**Trypanosoma brucei Tb927.11.1840, Uncharacterized protein [Tb11.1380]**

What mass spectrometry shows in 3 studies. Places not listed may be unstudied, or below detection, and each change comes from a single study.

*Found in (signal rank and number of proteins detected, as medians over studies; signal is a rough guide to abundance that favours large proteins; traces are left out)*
  bloodstream form	no. 180 of 3900 (1 study)

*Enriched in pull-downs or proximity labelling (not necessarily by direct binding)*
  streptavidin pull-downs of biotinylated proteins from Trypanosoma brucei bloodstream-form cells; PABP1-TurboID pull-down vs untagged wild-type control: quantified only in PABP1 bait (n=3)
  anti-GFP pull-downs from cryomilled Trypanosoma brucei cells; TbVPS23 pull-down vs untagged control pull-down: 49× (n=2)